Sus scrofa LOC100513346 Coronin [A0A5G2RCN1]

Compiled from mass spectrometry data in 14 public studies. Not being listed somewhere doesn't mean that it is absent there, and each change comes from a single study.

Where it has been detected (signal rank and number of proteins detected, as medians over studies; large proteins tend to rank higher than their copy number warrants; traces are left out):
airway leukocytes	no. 450 of 2400 (1 study)
lung lower lobe	no. 700 of 3200 (1 study)
lung upper lobe	no. 700 of 2900 (1 study)
lung	no. 960 of 4600 (1 study)
endometrium	no. 1200 of 5100 (1 study)
stomach pylorus	no. 950 of 3000 (1 study)
heart left ventricle	no. 1100 of 3500 (1 study)
jejunum	no. 1100 of 3500 (1 study)
pituitary gland	no. 1600 of 6400 (1 study)
lung	no. 980 of 2400 (1 study)
distal colon	no. 1200 of 3200 (1 study)
IPEC-J2 cells (Sus scrofa with Salmonella enterica)	no. 1100 of 2100 (1 study)
duodenum	no. 1500 of 3500 (1 study)
ileum	no. 1500 of 3300 (1 study)
proximal colon	no. 1700 of 3500 (1 study)
kidney	no. 1700 of 3300 (1 study)
IPEC-J2 cells	no. 1300 of 2000 (1 study)
artery	no. 1400 of 2100 (1 study)
cecum	no. 1900 of 3500 (1 study)
liver	no. 2600 of 5600 (1 study)
caudate nucleus	no. 2700 of 5100 (1 study)
anterior pituitary cells	no. 3100 of 6400 (1 study)
granulosa cells	no. 2700 of 4300 (1 study)